Homo sapiens Netrin receptor UNC5A (UNC5A) [Q6ZN44]

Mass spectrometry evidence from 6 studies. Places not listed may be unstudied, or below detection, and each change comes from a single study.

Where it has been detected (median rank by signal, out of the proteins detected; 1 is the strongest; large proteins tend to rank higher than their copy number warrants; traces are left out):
* prefrontal cortex | #3200 of 8500 (1 study)
* COR-L24 cells | #3800 of 8500 (1 study)
* white matter | #4000 of 6900 (1 study)
* temporal cortex | #3600 of 5300 (1 study)

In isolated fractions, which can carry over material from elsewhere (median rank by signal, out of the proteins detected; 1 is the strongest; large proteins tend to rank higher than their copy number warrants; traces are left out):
* angular gyrus, sarkosyl-insoluble fraction | #2000 of 7500 (1 study)

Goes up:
* human NB1 neuroblastoma cells | ALKAL2 with lorlatinib vs ALKAL2 alone, 24 h | 2.1-fold (n=2)

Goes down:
* human NB1 neuroblastoma cells | ALKAL2 (24 h) vs untreated | 1.9-fold (n=2)